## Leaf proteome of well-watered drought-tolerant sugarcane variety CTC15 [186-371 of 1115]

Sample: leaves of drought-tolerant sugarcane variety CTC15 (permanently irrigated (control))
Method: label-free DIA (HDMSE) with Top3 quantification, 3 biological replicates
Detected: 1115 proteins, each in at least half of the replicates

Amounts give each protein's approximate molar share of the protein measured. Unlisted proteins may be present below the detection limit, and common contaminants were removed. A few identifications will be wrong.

fructose-bisphosphate class i (SCSGLV1008C05.b): 0.13%; hypothetical protein SORBIDRAFT_06g023900 (SCEPSD2005D11): 0.13%; eukaryotic translation initiation factor 5a (SCSFRT2072D02): 0.12%; glutathione transferase iii (SCCCLR1001A07): 0.12%; 60s ribosomal protein l12 (SCACLR2014B04): 0.12%; acyl carrier-like protein (SCBGLR1100F03): 0.12%; methyl binding domain106 (SCAGLR1043D06): 0.12%; hypothetical protein SORBIDRAFT_06g029020 (SCJFRT2059C12): 0.12%; photosystem ii stability assembly factor chloroplast (SCSFAM1075A09): 0.12%; stem-specific protein expressed (SCCCLR1024E09): 0.12%; SCJFLR1073D03: 0.12%; eukaryotic translation initiation factor 5a- expressed (SCCCRZ2C01B09): 0.12%; profilin-2 (SCEQLR1007A06): 0.12%; thylakoid lumenal 20 kda (SCJLHR1027A10): 0.12%; ru large subunit-binding protein subunit beta (SCCCCL3001F05): 0.12%; 14-3-3-like protein (SCEQRT1025D06): 0.12%, seen in 2 of 3; actin- expressed (SCCCLR1069D05): 0.12%; chloroplast-localized ptr -binding protein1 (SCQSLR1089C08): 0.12%; s-adenosylmethionine synthetase 1 (SCUTLR1058B02): 0.12%; membrane-associated 30 kda protein (SCUTLR2015H12): 0.12%; clone 205-like isoform 1 (SCACSD1017D11): 0.12%; like protein (SCCCLR1048F10): 0.12%; nad-dependent epimerase dehydratase (SCJLLR1104H02): 0.12%.
hypothetical protein SORBIDRAFT_02g038940 (SCQGFL4080D02): 0.12%; plastid-lipid-associated protein 2 (SCJLRT1016A04): 0.12%; magnesium-chelatase subunit chli (SCACLR1057H07): 0.12%; hypothetical protein SORBIDRAFT_07g023850 (SCJLLR1054G06): 0.11%; serine hydroxymethyltransferase (SCAGLR2033D10): 0.11%; 60s ribosomal protein l9 (SCCCLR1069A12): 0.11%; gtp-binding nuclear protein ran-a1 (SCCCRZ2C04D08): 0.11%, seen in 2 of 3; heme-binding protein 2 (SCJLRT2049D05): 0.11%; hypothetical protein SORBIDRAFT_07g028880 (SCCCRT1C06B08): 0.11%; 40s ribosomal protein s8 (SCCCRZ2002D10): 0.11%; probable l-ascorbate peroxidase chloroplastic-like (SCQGLR2010E11): 0.11%; tripeptidyl peptidase ii (SCQGRT1039H01): 0.11%, seen in 2 of 3; malate dehydrogenase (SCCCLR1067B04): 0.11%; cysteine protease 1 precursor (SCCCLR1022B11): 0.11%; plastid-specific 30s ribosomal protein 2 (SCRLRZ3039A08): 0.11%; peptidyl-prolyl isomerase (SCEQLB1067H09): 0.11%; 40s ribosomal protein s3 (SCCCCL3001F09): 0.11%; fructose-bisphosphate aldolase (SCCCCL3120C03): 0.11%; uncharacterized protein LOC100275158 (SCBFST3133G05) from Zea mays: 0.11%; aconitate hydratase 1 (SCCCCL3001B09.b): 0.11%; temperature-induced lipocalin-1 (SCAGLR2011F12): 0.11%; photosystem i reaction center subunit v (SCQGLR1085G01): 0.11%; cyclase dehydrase family protein (SCEPAM2053F09): 0.11%.
esterase lipase thioesterase-like protein (SCRLLR1038C03): 0.11%; SCSGLR1045G11: 0.11%; 20 kda chloroplastic-like (SCCCLR2004G08): 0.11%; enzyme of the cupin superfamily (SCCCRZ2003B05): 0.11%; glycine dehydrogenase (SCCCST1006A11): 0.1%; 60s ribosomal protein l11-1 (SCVPLR2019F01): 0.1%; hypothetical protein SORBIDRAFT_09g010000 (SCACSB1122B11): 0.1%; super-oxide dismutase (SCCCLR1048A06): 0.1%; cysteine synthase precursor (SCCCCL3140C10): 0.1%; isco subunit binding-protein beta subunit (SCBGLR1027B09): 0.1%; plastid ribosomal protein l11 (SCBFRZ2049F01): 0.1%; malate dehydrogenase (SCCCCL4004C11): 0.1%; atp synthase beta chain (SCCCRZ2002G01): 0.1%; light-induced protein 1-like (SCCCRZ1004B12): 0.1%; elongation factor 1-delta 1 (SCCCRZ2002D07): 0.1%; SCRFLR1012H05: 0.1%; dihydrolipoyl dehydrogenase mitochondrial-like (SCEZLB1014F09): 0.099%; serine hydroxymethyltransferase (SCCCLR1022F10): 0.099%; ef hand family expressed (SCJLLR1103G09): 0.099%; probable isoaspartyl peptidase l-asparaginase 2-like (SCRLCL6031A08): 0.099%; monodehydroascorbate reductase (SCCCLR1079D10): 0.099%; thylakoid lumenal 19 kda protein (SCBFSD1035F05): 0.099%; formate dehydrogenase 1 (SCCCLR1C02A03): 0.098%.
apx2 - cytosolic ascorbate peroxidase (SCEQRT1025E05): 0.098%; auxin-induced protein pcnt115 (SCJLLR1107G01): 0.098%; psbp-like protein chloroplastic-like (SCJLLR1102C07): 0.097%; porphobilinogen deaminase (SCAGLR1043H01): 0.097%; chlorophyll a-b binding protein 4 (SCCCST1002F06): 0.096%; SCCCRZ1002G03: 0.095%; gdp-mannose -epimerase 1 (SCEQRT2095D10): 0.095%; outer mitochondrial membrane protein porin (SCJFLR1074A12): 0.095%; unknown (SCCCLR1072C08) from Zea mays: 0.094%; hypothetical protein SORBIDRAFT_02g031030 (SCBGRT3014F08): 0.094%, seen in 2 of 3; 50s ribosomal protein l3 (SCEQLB1066D08): 0.093%; chloroplast post-illumination chlorophyll fluorescence increase protein (SCEPAM1018F04): 0.092%; heat shock cognate 90 kda (SCCCCL3005G07.b): 0.092%; vacuolar proton-atpase (SCJFLR1074G03): 0.092%; hypothetical protein SORBIDRAFT_06g028450 (SCEPCL6019C02): 0.091%; nucleoside diphosphate kinase 1 (SCQGAM2030C12): 0.091%; 50s ribosomal protein l1 (SCMCRT2105E09): 0.091%; glucose-6-phosphate isomerase (SCQSLR1061E07): 0.091%; vacuolar atp synthase subunit e (SCCCLB1025B04): 0.09%; cell division cycle protein expressed (SCCCRZ1003A10): 0.089%; usp family protein (SCCCLR1072E04): 0.089%; transaminase transferring nitrogenous groups (SCBFLR1026B05): 0.089%; r40c1 protein - rice (SCSGLR1084C03): 0.088%.
ubiquitin-activating enzyme e1 expressed (SCCCLB1004H02): 0.088%; glutathione s-transferase (SCBGLR1003E05): 0.088%; 40s ribosomal protein s15a (SCMCST1058E10): 0.088%; glutathione s-transferase para (SCCCLR1048D04): 0.088%; polyphenol oxidase (SCEZRZ1016D05): 0.088%; protochlorophyllide reductase b (SCEQLB1064D12): 0.086%; usp family protein (SCVPRZ2043A12): 0.086%; 14-3-3-like protein a (SCCCCL4011G09): 0.085%; alpha -glucan phosphorylase h isozyme (SCUTLR2030E06): 0.085%; protein phosphatase 2c containing expressed (SCQGRZ3010C10): 0.085%; thiamine thiazole synthase chloroplastic precursor (SCRFST1042A04): 0.085%; salt gene product (SCCCLR1C03D07): 0.084%; hypothetical protein SORBIDRAFT_06g014260 (SCCCRZ1003D05): 0.084%; nascent polypeptide-associated complex alpha subunit-like protein (SCCCRZ1001E04): 0.084%; SCCCCL3001A05: 0.083%; 50s ribosomal protein chloroplast precursor (SCRUHR1076E02): 0.083%; 40s ribosomal protein sa (SCEPLR1051E04): 0.083%; succinate dehydrogenase flavoprotein precursor (SCRFLR1012B07): 0.082%; nucleosome chromatin assembly factor group c (SCEPFL4179C08): 0.082%; elongation factor 1-beta (SCQSST1040E11): 0.082%; cell division cycle protein expressed (SCVPLR1049C09): 0.082%; 40s ribosomal protein s19 (SCQGLB1038F11): 0.082%; hypothetical protein SORBIDRAFT_03g008870 (SCRLFL4027D01): 0.082%.
transaldolase 2 (SCCCLR1024A05): 0.082%; heat shock protein sti (SCQGLR1041A05): 0.081%; 2-isopropylmalate synthase b (SCCCCL4011B08): 0.081%; glyceraldehyde-3-phosphate cytosolic 3 (SCCCLR1001E06): 0.08%; ankyrin repeat domain protein expressed (SCRFLB1053B01): 0.08%; 14-3-3-like protein (SCQGST1034A08): 0.08%, seen in 2 of 3; peptide methionine sulfoxide reductase (SCCCLR1C01B03): 0.08%; unknown (SCEPAM1108G04) from Zea mays: 0.08%; cbs domain protein (SCAGLR1043G12): 0.08%, seen in 2 of 3; chitinase iii-like protein (SCBGLR1114F09): 0.079%; d-3-phosphoglycerate dehydrogenase (SCJFRT1005D01): 0.079%; jasmonate-induced protein (SCCCRT1002B11): 0.078%, seen in 2 of 3; remorin-like isoform 1 (SCJFLR1013D11): 0.078%; zinc-binding dehydrogenase family (SCCCCL3120A03): 0.078%; pyruvate cytosolic isozyme (SCEZLB1006G09): 0.078%; nad-dependent isocitrate dehydrogenase (SCRLCL6031B10): 0.077%; ketol-acid chloroplastic-like (SCCCLR1076C03): 0.077%; protein disulfide isomerase (SCCCLR1048G04): 0.077%; thiamine biosynthesis protein thic (SCUTAM2005C10): 0.077%; hypothetical protein SORBIDRAFT_01g000240 (SCBGAM1093C11): 0.077%; ribonucleoprotein a (SCCCST1008B08): 0.077%; glycine-rich rna-binding protein 2 (SCQGAM2026F07): 0.076%, seen in 2 of 3; glutathione s-transferase para (SCSFCL6068E03): 0.076%.
glycine-rich rna-binding protein 7 (SCEQRT2094B05): 0.076%; probable lactoylglutathione chloroplast-like (SCRUHR1076B12): 0.075%; dead-box atp-dependent rna helicase 56-like (SCRFLR1034B02): 0.075%; caffeic acid 3-o-methyltransferase (SCRFLR1012F12): 0.075%; 40s ribosomal protein s5 (SCACLR1127E08): 0.075%; actin-depolymerizing factor 3 (SCCCCL4002F05): 0.074%, seen in 2 of 3; apospory-associated protein c-like (SCUTST3090A10): 0.074%; 3-isopropylmalate dehydrogenase (SCCCRZ2004B10): 0.074%; protein usf (SCAGLR1064E01): 0.074%; inorganic pyrophosphatase (SCCCLR1C01D07): 0.074%; phospholipid transfer protein 1 (SCBGLR1114E07): 0.074%; dj-1 family protein (SCCCLR1C01B06): 0.074%; ferredoxin-thioredoxin variable chain (SCVPAM2069H03): 0.073%; pyruvate dehydrogenase e1 beta subunit isoform 2 (SCEZLR1009F06): 0.073%; aldose reductase (SCCCLR2004B02): 0.073%; hypothetical protein SORBIDRAFT_01g036400 (SCBGLR1120G09): 0.073%; 40s ribosomal protein s7 (SCVPLR2005E09): 0.073%; translational elongation factor ef- (SCEQLB1065A03): 0.073%; 40s ribosomal protein s10 (SCCCLR2C01F11): 0.073%; 50s ribosomal protein l10 (SCCCLR2C03E02): 0.072%; nadp-dependent glyceraldehyde-3-phosphate dehydrogenase (SCCCRZ2004A06): 0.072%; pyruvate orthophosphate dikinase regulatory protein (SCMCRT2103E06): 0.072%; elongation factor 2 (SCEQRT1030G04): 0.071%.
remorin-like isoform 1 (SCACLR2007G05): 0.071%; disease resistance response protein 206 (SCSGFL4C03C08): 0.071%; thylakoid membrane phosphoprotein 14 kda (SCMCSD1061A04): 0.071%; hypothetical protein SORBIDRAFT_03g043430 (SCVPLR2005F03): 0.071%; glutathione s-transferase (SCJLST1027D09): 0.071%; heat shock cognate 70 kda protein 2 (SCCCLR1079D09): 0.071%; harpin binding protein 1 (SCUTST3128B03): 0.07%; nadh-ubiquinone oxidoreductase 75 kda subunit (SCEPRZ3087H07): 0.07%; hypothetical protein SORBIDRAFT_06g032010 (SCSBSD1054G03): 0.07%; tubulin beta-7 expressed (SCCCLR2C01A08): 0.07%; aldehyde oxidase-2 (SCUTSB1075E07): 0.069%; chaperonin cpn60- mitochondrial precursor (SCVPRT2078D02): 0.069%; histone h2a variant 3 (SCJLLR1101A02): 0.069%, seen in 2 of 3; threonine endopeptidase (SCCCLR1024B08): 0.069%; glutathione s-transferase (SCCCCL4011D07): 0.069%; l-ascorbate peroxidase chloroplastic-like isoform 1 (SCEQRT2093F11): 0.068%; aminolevulinic acid dehydratase (SCCCRT2001B05): 0.068%; asparaginyl-trna cytoplasmic 3 (SCCCLR1048G01): 0.068%; ferredoxin- chloroplastic-like (SCRLAM1007H07): 0.068%; acetylornithine deacetylase (SCCCRZ1004G02): 0.068%; mnd1-interacting protein 1-like (SCCCLR2001H12): 0.068%, seen in 2 of 3; succinyl- ligase beta-chain (SCCCLR1024D12): 0.068%; udp-glucose 6- expressed (SCQGLR1019G02): 0.067%.
-dimethylmalate lyase-like isoform 1 (SCCCLB1C03G10): 0.067%; poly -binding protein (SCBGLR1023H10): 0.067%.